Anti-GFP pull-down of N-terminally GFP-tagged FRIENDLY from Arabidopsis thaliana plants

FRIENDLY (FMT) is a cytosolic protein of the clustered-mitochondria family that binds RNA and is linked to mitochondrial distribution in the cell. Plants expressing FMT with GFP fused at its N-terminus were used for anti-GFP pull-downs, compared with pull-downs of GFP fused to the bacteriophage MS2 coat protein as a non-specific control.

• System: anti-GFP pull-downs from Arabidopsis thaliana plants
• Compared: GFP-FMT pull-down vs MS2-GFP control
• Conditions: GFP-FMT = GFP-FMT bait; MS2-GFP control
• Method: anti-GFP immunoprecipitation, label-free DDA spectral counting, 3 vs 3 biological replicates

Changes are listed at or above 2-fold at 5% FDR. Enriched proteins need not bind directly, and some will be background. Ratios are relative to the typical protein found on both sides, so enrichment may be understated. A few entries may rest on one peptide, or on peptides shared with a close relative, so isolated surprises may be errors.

Of 892 proteins tested, 1 was enriched.

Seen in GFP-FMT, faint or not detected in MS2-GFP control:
Symbol	Name	Replicates detected
FMT	Clustered mitochondria protein	3/3

FMT is enriched over the control, though it was recovered at lower levels than in pull-downs of C-terminally tagged FMT.